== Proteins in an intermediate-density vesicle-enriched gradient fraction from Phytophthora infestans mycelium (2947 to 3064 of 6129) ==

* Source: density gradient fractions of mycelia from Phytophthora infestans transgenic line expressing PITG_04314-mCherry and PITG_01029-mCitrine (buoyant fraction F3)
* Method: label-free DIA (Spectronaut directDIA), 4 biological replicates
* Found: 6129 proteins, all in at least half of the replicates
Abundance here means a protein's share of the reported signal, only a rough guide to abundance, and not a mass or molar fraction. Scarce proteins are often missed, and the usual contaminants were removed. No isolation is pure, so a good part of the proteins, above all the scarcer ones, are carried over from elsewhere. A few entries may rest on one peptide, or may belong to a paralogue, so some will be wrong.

symbol,name,amount (ppm)
PITG_18279,conserved hypothetical protein,12
PITG_11122,Amino Acid-Polyamine-Organocation (APC) Family,12
PITG_04842,conserved hypothetical protein,12
PITG_19022,conserved hypothetical protein,12
PITG_09247,neurobeachin-like protein,12
PITG_00494,Drug/Metabolite Transporter (DMT) Superfamily,12
PITG_10845,conserved hypothetical protein,12
PITG_07010,conserved hypothetical protein,12
PITG_06765,conserved hypothetical protein,12
PITG_08487,conserved hypothetical protein,12
PITG_12140,peroxisomal Lon protease,12
PITG_15959,conserved hypothetical protein,12
PITG_06849,conserved hypothetical protein,12
PITG_05203,ATP-binding Cassette (ABC) superfamily,12
PITG_16684,"transmembrane protein, putative",12
PITG_01412,Mitochondrial Tricarboxylate Carrier (MTC) Family,12
PITG_07008,conserved hypothetical protein,12
PITG_17387,"ras-specific guanine nucleotide-releasing factor, putative",12
PITG_02265,conserved hypothetical protein,12
PITG_04663,conserved hypothetical protein,12
PITG_18103,"Poly(A) RNA polymerase, putative",12
PITG_06134,conserved hypothetical protein,12
PITG_03002,"patatin-like phospholipase, putative",12
PITG_05300,methyltransferase,12
PITG_09004,conserved hypothetical protein,12
PITG_00664,conserved hypothetical protein,12
PITG_05103,conserved hypothetical protein,12
PITG_02906,conserved hypothetical protein,12
PITG_16623,Crinkler (CRN) family protein,12
PITG_00570,"phosphatidylserine synthase, putative",12
PITG_04870,conserved hypothetical protein,12
PITG_17345,conserved hypothetical protein,12
PITG_03596,conserved hypothetical protein,12
PITG_10913,conserved hypothetical protein,12
PITG_03300,U4/U6 small nuclear ribonucleoprotein Prp31,12
PITG_07163,ubiquitin-fold modifier 1 precursor,12
PITG_09996,conserved hypothetical protein,12
PITG_14587,conserved hypothetical protein,12
PITG_18073,"cell division protein kinase, putative",12
PITG_12839,conserved hypothetical protein,12
PITG_00995,conserved hypothetical protein,12
PITG_09250,"transmembrane protein, putative",12
PITG_05691,conserved hypothetical protein,12
PITG_00499,"ATP-dependent RNA helicase dbp4, putative",12
PITG_02695,striatin-3 family protein,12
PITG_07200,conserved hypothetical protein,12
PITG_09679,conserved hypothetical protein,12
PITG_00440,myotubularin-like protein,12
PITG_05421,conserved hypothetical protein,12
PITG_03577,vacuolar protein sorting-associated protein VTA1,12
PITG_21601,conserved hypothetical protein,12
PITG_10952,conserved hypothetical protein,12
PITG_13997,serine/threonine protein kinase,12
PITG_09425,DNA-directed RNA polymerase III subunit RPC5-like protein,12
PITG_14884,"secreted RxLR effector peptide protein, putative",12
PITG_03288,myosin-like protein,12
PITG_09751,"GPI mannosyltransferase 4, putative",12
PITG_13757,conserved hypothetical protein,12
PITG_02857,L-allo-threonine aldolase,12
PITG_09744,"CUG-BP- and ETR-3-like factor, putative",12
PITG_03058,"cytochrome P450, putative",12
PITG_10736,"cysteine protease family C54, putative",12
PITG_13927,conserved hypothetical protein,12
PITG_06599,conserved hypothetical protein,12
PITG_07232,conserved hypothetical protein,12
PITG_12854,Mitochondrial Carrier (MC) Family,12
PITG_02264,"protein kinase, putative",12
PITG_03160,"ubiquitin family protein, putative",12
PITG_17361,"mitogen-activated protein kinase, putative",12
PITG_05291,animal inward rectifier K channel (IRK-C) family protein,12
PITG_20831,conserved hypothetical protein,12
PITG_01925,"transmembrane protein, putative",12
PITG_00389,conserved hypothetical protein,12
PITG_11087,conserved hypothetical protein,11
PITG_13226,conserved hypothetical protein,11
PITG_13412,conserved hypothetical protein,11
PITG_06917,Phosphatidylinositol-3-phosphate5- kinase (Fab-like,11
PITG_20868,"beta-glucan synthesis-associated protein, putative",11
PITG_08376,conserved hypothetical protein,11
PITG_10173,"NADPH-cytochrome P450 reductase, putative",11
PITG_18045,"protein kinase, putative",11
PITG_05263,"guanine deaminase, putative",11
PITG_13159,conserved hypothetical protein,11
PITG_00720,acetyl-coenzyme A synthetase,11
PITG_01109,"palmitoyltransferase, putative",11
PITG_01785,conserved hypothetical protein,11
PITG_12326,phosphatidyl inositol kinase (PIK-A),11
PITG_09698,"histidine biosynthesis trifunctional protein, putative",11
PITG_10240,"pirin, putative",11
PITG_00593,"monooxygenase, putative",11
PITG_16865,"aldose 1-epimerase, putative",11
PITG_09508,"ubiquitin carboxyl-terminal hydrolase, putative",11
PITG_07195,"AP-4 complex subunit sigma, putative",11
PITG_02574,phosphatidylinositol-4-phosphate-5-kinase (Pi-PIPKD10),11
PITG_07332,conserved hypothetical protein,11
PITG_11764,conserved hypothetical protein,11
PITG_08452,conserved hypothetical protein,11
PITG_00469,conserved hypothetical protein,11
PITG_02662,"ubiquitin family protein, putative",11
PITG_11426,conserved hypothetical protein,11
PITG_04261,ATP-binding Cassette (ABC) Superfamily,11
PITG_11039,conserved hypothetical protein,11
PITG_07926,"glycoprotein-N-acetylgalactosamine 3-beta-galactosyltransferase, putative",11
PITG_05126,"splicing factor 3A subunit, putative",11
PITG_02943,"palmitoyltransferase, putative",11
PITG_18441,"vacuolar membrane-associated protein, putative",11
PITG_06376,"guanine nucleotide-binding protein G(I)/G(S)/G(T) subunit beta, putative",11
PITG_15623,nucampholin,11
PITG_19268,conserved hypothetical protein,11
PITG_06363,conserved hypothetical protein,11
PITG_04895,conserved hypothetical protein,11
PITG_11100,conserved hypothetical protein,11
PITG_07745,conserved hypothetical protein,11
PITG_21048,conserved hypothetical protein,11
PITG_00064,conserved hypothetical protein,11
PITG_08660,conserved hypothetical protein,11
PITG_17292,protein kinase,11
PITG_04889,conserved hypothetical protein,11